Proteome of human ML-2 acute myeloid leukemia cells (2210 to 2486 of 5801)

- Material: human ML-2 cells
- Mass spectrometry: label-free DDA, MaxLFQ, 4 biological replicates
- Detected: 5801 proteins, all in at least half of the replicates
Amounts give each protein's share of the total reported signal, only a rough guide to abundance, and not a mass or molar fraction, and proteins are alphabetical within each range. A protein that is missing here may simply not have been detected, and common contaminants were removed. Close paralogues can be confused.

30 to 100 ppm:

| gene | protein |
| --- | --- |
| AAMP | Angio-associated migratory cell protein |
| AARSD1 | Alanyl-tRNA editing protein Aarsd1 |
| AASDHPPT | L-aminoadipate-semialdehyde dehydrogenase-phosphopantetheinyl transferase |
| ABRAXAS2 | BRISC complex subunit Abraxas 2 |
| ACAA1 | 3-ketoacyl-CoA thiolase, peroxisomal |
| ACADSB | Short/branched chain specific acyl-CoA dehydrogenase, mitochondrial |
| ACOT7 | Cytosolic acyl coenzyme A thioester hydrolase |
| ACSL1 | Long-chain-fatty-acid--CoA ligase 1 |
| ACSS2 | Acetyl-coenzyme A synthetase, cytoplasmic |
| ACTBL2 | Beta-actin-like protein 2 |
| ADRM1 | Proteasomal ubiquitin receptor ADRM1 |
| AFG2A | ATPase family gene 2 protein homolog A |
| AGFG1 | Arf-GAP domain and FG repeat-containing protein 1 |
| AGO2 | Protein argonaute-2 |
| AKAP1 | A-kinase anchor protein 1, mitochondrial |
| ANAPC1 | Anaphase-promoting complex subunit 1 |
| ANKFY1 | Rabankyrin-5 |
| ANKLE2 | Ankyrin repeat and LEM domain-containing protein 2 |
| ARAP1 | Arf-GAP with Rho-GAP domain, ANK repeat and PH domain-containing protein 1 |
| ARF5 | ADP-ribosylation factor 5 |
| ARID3A | AT-rich interactive domain-containing protein 3A |
| ARL1 | ADP-ribosylation factor-like protein 1 |
| ARPC5L | Actin-related protein 2/3 complex subunit 5-like protein |
| BCAT2 | Branched-chain-amino-acid aminotransferase, mitochondrial |
| BCL2L13 | Bcl-2-like protein 13 |
| BPNT1 | 3'(2'),5'-bisphosphate nucleotidase 1 |
| BPTF | Nucleosome-remodeling factor subunit BPTF |
| BRD3 | Bromodomain-containing protein 3 |
| BTAF1 | TATA-binding protein-associated factor 172 |
| CAPN2 | Calpain-2 catalytic subunit |
| CASP4 | Caspase-4 |
| CBX1 | Chromobox protein homolog 1 |
| CBX4 | E3 SUMO-protein ligase CBX4 |
| CC2D1A | Coiled-coil and C2 domain-containing protein 1A |
| CCDC6 | Coiled-coil domain-containing protein 6 |
| CCDC88A | Girdin |
| CD33 | Myeloid cell surface antigen CD33 |
| CD47 | Leukocyte surface antigen CD47 |
| CD74 | HLA class II histocompatibility antigen gamma chain |
| CD99 | CD99 antigen |
| CERS2 | Ceramide synthase 2 |
| CFD | Complement factor D |
| CHAF1A | Chromatin assembly factor 1 subunit A |
| CHD1 | Chromodomain-helicase-DNA-binding protein 1 |
| CHTF18 | Chromosome transmission fidelity protein 18 homolog |
| CMAS | N-acylneuraminate cytidylyltransferase |
| CNOT9 | CCR4-NOT transcription complex subunit 9 |
| COPS6 | COP9 signalosome complex subunit 6 |
| COQ8A | Atypical kinase COQ8A, mitochondrial |
| COX7A2 | Cytochrome c oxidase subunit 7A2, mitochondrial |
| CPPED1 | Serine/threonine-protein phosphatase CPPED1 |
| CRTAP | Cartilage-associated protein |
| CRYZ | Quinone oxidoreductase |
| CSNK1A1/CSNK1A1L | Casein kinase I isoform alpha |
| CSTF1 | Cleavage stimulation factor subunit 1 |
| CTDSPL2 | CTD small phosphatase-like protein 2 |
| CTNNA1 | Catenin alpha-1 |
| CTSA | Lysosomal protective protein |
| CTSZ | Cathepsin Z |
| CUL5 | Cullin-5 |
| DBR1 | Lariat debranching enzyme |
| DCAF7 | DDB1- and CUL4-associated factor 7 |
| DDX51 | ATP-dependent RNA helicase DDX51 |
| DEF6 | Differentially expressed in FDCP 6 homolog |
| DEFA4 | Defensin alpha 4 |
| DERA | Deoxyribose-phosphate aldolase |
| DHFR | Dihydrofolate reductase |
| DHODH | Dihydroorotate dehydrogenase (quinone), mitochondrial |
| DHRS7 | Dehydrogenase/reductase SDR family member 7 |
| DIMT1 | Dimethyladenosine transferase |
| DIS3L2 | DIS3-like exonuclease 2 |
| DOHH | Deoxyhypusine hydroxylase |
| DOK3 | Docking protein 3 |
| DR1 | Protein Dr1 |
| DRG2 | Developmentally-regulated GTP-binding protein 2 |
| DUS3L | tRNA-dihydrouridine(47) synthase [NAD(P)(+)]-like |
| EHMT1 | Histone-lysine N-methyltransferase EHMT1 |
| EIF4G3 | Eukaryotic translation initiation factor 4 gamma 3 |
| EXOC2 | Exocyst complex component 2 |
| EXOC3 | Exocyst complex component 3 |
| EXOC7 | Exocyst complex component 7 |
| EXOSC6 | Exosome complex component MTR3 |
| FAM114A2 | Protein FAM114A2 |
| FECH | Ferrochelatase, mitochondrial |
| FGD3 | FYVE, RhoGEF and PH domain-containing protein 3 |
| FIP1L1 | Pre-mRNA 3'-end-processing factor FIP1 |
| FOXK1 | Forkhead box protein K1 |
| FTO | Alpha-ketoglutarate-dependent dioxygenase FTO |
| FUCA2 | Plasma alpha-L-fucosidase |
| GINS3 | DNA replication complex GINS protein PSF3 |
| GLA | Alpha-galactosidase A |
| GLRX5 | Glutaredoxin-related protein 5, mitochondrial |
| GMDS | GDP-mannose 4,6 dehydratase |
| GNAI3 | Guanine nucleotide-binding protein G(i) subunit alpha-3 |
| GNPAT | Dihydroxyacetone phosphate acyltransferase |
| GOLGA2 | Golgin subfamily A member 2 |
| GOLIM4 | Golgi integral membrane protein 4 |
| HAGH | Hydroxyacylglutathione hydrolase, mitochondrial |
| HK1 | Hexokinase-1 |
| HLA-B | HLA class I histocompatibility antigen, B alpha chain |
| HNRNPLL | Heterogeneous nuclear ribonucleoprotein L-like |
| HSDL2 | Hydroxysteroid dehydrogenase-like protein 2 |
| HSPBP1 | Hsp70-binding protein 1 |
| HTT | Huntingtin |
| HYPK | Huntingtin-interacting protein K |
| INF2 | Inverted formin-2 |
| INPPL1 | Phosphatidylinositol 3,4,5-trisphosphate 5-phosphatase 2 |
| INTS4 | Integrator complex subunit 4 |
| INTS5 | Integrator complex subunit 5 |
| IPO11 | Importin-11 |
| IRAG2 | Inositol 1,4,5-triphosphate receptor associated 2 |
| IREB2 | Iron-responsive element-binding protein 2 |
| ISOC1 | Isochorismatase domain-containing protein 1 |
| ITPA | Inosine triphosphate pyrophosphatase |
| KIFBP | KIF-binding protein |
| KRI1 | Protein KRI1 homolog |
| LAMTOR1 | Ragulator complex protein LAMTOR1 |
| LANCL1 | Glutathione S-transferase LANCL1 |
| LARP4B | La-related protein 4B |
| LARS2 | Leucine--tRNA ligase, mitochondrial |
| LEMD2 | LEM domain-containing protein 2 |
| LEMD3 | Inner nuclear membrane protein Man1 |
| LIMA1 | LIM domain and actin-binding protein 1 |
| LNPK | Endoplasmic reticulum junction formation protein lunapark |
| LPCAT2 | Lysophosphatidylcholine acyltransferase 2 |
| LYST | Lysosomal-trafficking regulator |
| MAGED2 | Melanoma-associated antigen D2 |
| MAGT1 | Dolichyl-diphosphooligosaccharide--protein glycosyltransferase subunit MAGT1 |
| MAP2K3 | Dual specificity mitogen-activated protein kinase kinase 3 |
| MAPKAPK3 | MAP kinase-activated protein kinase 3 |
| MBD3 | Methyl-CpG-binding domain protein 3 |
| METTL13 | eEF1A lysine and N-terminal methyltransferase |
| MON2 | Protein MON2 homolog |
| MPG | DNA-3-methyladenine glycosylase |
| MRPL13 | Large ribosomal subunit protein uL13m |
| MRPL15 | Large ribosomal subunit protein uL15m |
| MRPL39 | Large ribosomal subunit protein mL39 |
| MRPL49 | Large ribosomal subunit protein mL49 |
| MRPL50 | Large ribosomal subunit protein mL50 |
| MRPS35 | Small ribosomal subunit protein mS35 |
| MRPS7 | Small ribosomal subunit protein uS7m |
| MSRA | Mitochondrial peptide methionine sulfoxide reductase |
| MTA1 | Metastasis-associated protein MTA1 |
| NAA25 | N-alpha-acetyltransferase 25, NatB auxiliary subunit |
| NADK2 | NAD kinase 2, mitochondrial |
| NAXE | NAD(P)H-hydrate epimerase |
| NBN | Nibrin |
| NDUFS7 | NADH dehydrogenase [ubiquinone] iron-sulfur protein 7, mitochondrial |
| NIBAN1 | Protein Niban 1 |
| NPM3 | Nucleoplasmin-3 |
| NPTN | Neuroplastin |
| NSA2 | Ribosome biogenesis protein NSA2 homolog |
| NUBP2 | Cytosolic Fe-S cluster assembly factor NUBP2 |
| NUDCD2 | NudC domain-containing protein 2 |
| NUDCD3 | NudC domain-containing protein 3 |
| OAT | Ornithine aminotransferase, mitochondrial |
| OSGEP | tRNA N6-adenosine threonylcarbamoyltransferase |
| OXA1L | Mitochondrial inner membrane protein OXA1L |
| PBDC1 | Protein PBDC1 |
| PCCA | Propionyl-CoA carboxylase alpha chain, mitochondrial |
| PCCB | Propionyl-CoA carboxylase beta chain, mitochondrial |
| PCF11 | Pre-mRNA cleavage complex 2 protein Pcf11 |
| PDHX | Pyruvate dehydrogenase protein X component, mitochondrial |
| PDIA5 | Protein disulfide-isomerase A5 |
| PEX11B | Peroxisomal membrane protein 11B |
| PHF6 | PHD finger protein 6 |
| PHRF1 | PHD and RING finger domain-containing protein 1 |
| PIP4K2A | Phosphatidylinositol 5-phosphate 4-kinase type-2 alpha |
| PLOD1 | Procollagen-lysine,2-oxoglutarate 5-dioxygenase 1 |
| PMVK | Phosphomevalonate kinase |
| POGZ | Pogo transposable element with ZNF domain |
| POLA2 | DNA polymerase alpha subunit B |
| POLE3 | DNA polymerase epsilon subunit 3 |
| POLR1E | DNA-directed RNA polymerase I subunit RPA49 |
| POLR2E | DNA-directed RNA polymerases I, II, and III subunit RPABC1 |
| POLRMT | DNA-directed RNA polymerase, mitochondrial |
| PPAN | Suppressor of SWI4 1 homolog |
| PPIH | Peptidyl-prolyl cis-trans isomerase H |
| PPP1R10 | Serine/threonine-protein phosphatase 1 regulatory subunit 10 |
| PPP1R9B | Neurabin-2 |
| PPP4R1 | Serine/threonine-protein phosphatase 4 regulatory subunit 1 |
| PPP4R2 | Serine/threonine-protein phosphatase 4 regulatory subunit 2 |
| PPP4R3A | Serine/threonine-protein phosphatase 4 regulatory subunit 3A |
| PRIM2 | DNA primase large subunit |
| PRKAG1 | 5'-AMP-activated protein kinase subunit gamma-1 |
| PSMB6 | Proteasome subunit beta type-6 |
| PSMB7 | Proteasome subunit beta type-7 |
| PSMD5 | 26S proteasome non-ATPase regulatory subunit 5 |
| PSME3IP1 | PSME3-interacting protein |
| PSPH | Phosphoserine phosphatase |
| PTPN23 | Tyrosine-protein phosphatase non-receptor type 23 |
| PUM1 | Pumilio homolog 1 |
| PUS7 | Pseudouridylate synthase 7 homolog |
| PYGB | Glycogen phosphorylase, brain form |
| RAB18 | Ras-related protein Rab-18 |
| RABEP1 | Rab GTPase-binding effector protein 1 |
| RABL6 | Rab-like protein 6 |
| RANBP3 | Ran-binding protein 3 |
| RASGRP2 | RAS guanyl-releasing protein 2 |
| RBM22 | Pre-mRNA-splicing factor RBM22 |
| RCN2 | Reticulocalbin-2 |
| RDX | Radixin |
| REPS1 | RalBP1-associated Eps domain-containing protein 1 |
| RHOT2 | Mitochondrial Rho GTPase 2 |
| RNMT | mRNA cap guanine-N(7) methyltransferase |
| RPF2 | Ribosome production factor 2 homolog |
| RPS6KA3 | Ribosomal protein S6 kinase alpha-3 |
| RREB1 | Ras-responsive element-binding protein 1 |
| RTF2 | Replication termination factor 2 |
| SBNO1 | Protein strawberry notch homolog 1 |
| SCYL1 | N-terminal kinase-like protein |
| SDAD1 | Protein SDA1 homolog |
| SEC24A | Protein transport protein Sec24A |
| SEPTIN8 | Septin-8 |
| SETD3 | Actin-histidine N-methyltransferase |
| SH3GL1 | Endophilin-A2 |
| SH3GLB2 | Endophilin-B2 |
| SLC44A1 | Choline transporter-like protein 1 |
| SLC7A5 | Large neutral amino acids transporter small subunit 1 |
| SMARCA2 | SWI/SNF-related matrix-associated actin-dependent regulator of chromatin subfamily A member 2 |
| SMNDC1 | Survival of motor neuron-related-splicing factor 30 |
| SPG21 | Maspardin |
| SRGN | Serglycin |
| SSU72 | RNA polymerase II subunit A C-terminal domain phosphatase SSU72 |
| STAM | Signal transducing adapter molecule 1 |
| STK24 | Serine/threonine-protein kinase 24 |
| STRBP | Spermatid perinuclear RNA-binding protein |
| STRN | Striatin |
| STUB1 | E3 ubiquitin-protein ligase CHIP |
| SUPV3L1 | ATP-dependent RNA helicase SUPV3L1, mitochondrial |
| SYNE1 | Nesprin-1 |
| SYNE3 | Nesprin-3 |
| SYPL1 | Synaptophysin-like protein 1 |
| TACC3 | Transforming acidic coiled-coil-containing protein 3 |
| TAPBPL | Tapasin-related protein |
| TARS2 | Threonine--tRNA ligase, mitochondrial |
| TBK1 | Serine/threonine-protein kinase TBK1 |
| TFG | Protein TFG |
| TFIP11 | Tuftelin-interacting protein 11 |
| TGOLN2 | Trans-Golgi network integral membrane protein 2 |
| TIMMDC1 | Complex I assembly factor TIMMDC1, mitochondrial |
| TMA16 | Translation machinery-associated protein 16 |
| TMEM97 | Sigma intracellular receptor 2 |
| TONSL | Tonsoku-like protein |
| TRAF2 | TNF receptor-associated factor 2 |
| TRAFD1 | TRAF-type zinc finger domain-containing protein 1 |
| TRAPPC8 | Trafficking protein particle complex subunit 8 |
| TRIM33 | E3 ubiquitin-protein ligase TRIM33 |
| TRMT1L | tRNA (guanine(27)-N(2))-dimethyltransferase |
| TUBA4A | Tubulin alpha-4A chain |
| TXLNA | Alpha-taxilin |
| TXNRD2 | Thioredoxin reductase 2, mitochondrial |
| UBA5 | Ubiquitin-like modifier-activating enzyme 5 |
| UBE4A | Ubiquitin conjugation factor E4 A |
| UBXN4 | UBX domain-containing protein 4 |
| UCK2 | Uridine-cytidine kinase 2 |
| UFC1 | Ubiquitin-fold modifier-conjugating enzyme 1 |
| UPF2 | Regulator of nonsense transcripts 2 |
| URB2 | Unhealthy ribosome biogenesis protein 2 homolog |
| USP19 | Ubiquitin carboxyl-terminal hydrolase 19 |
| USP47 | Ubiquitin carboxyl-terminal hydrolase 47 |
| USP48 | Ubiquitin carboxyl-terminal hydrolase 48 |
| UTP15 | U3 small nucleolar RNA-associated protein 15 homolog |
| UTP18 | U3 small nucleolar RNA-associated protein 18 homolog |
| VIRMA | Protein virilizer homolog |
| VPS33B | Vacuolar protein sorting-associated protein 33B |
| VPS35L | VPS35 endosomal protein-sorting factor-like |
| WDFY4 | WD repeat- and FYVE domain-containing protein 4 |
| WDR26 | WD repeat-containing protein 26 |
| WDR74 | WD repeat-containing protein 74 |
| YKT6 | Synaptobrevin homolog YKT6 |
| YME1L1 | ATP-dependent zinc metalloprotease YME1L1 |
| ZC3H14 | Zinc finger CCCH domain-containing protein 14 |
| ZC3H4 | Zinc finger CCCH domain-containing protein 4 |
| ZC3H7A | Zinc finger CCCH domain-containing protein 7A |
| ZNF512 | Zinc finger protein 512 |
| ZZEF1 | Zinc finger ZZ-type and EF-hand domain-containing protein 1 |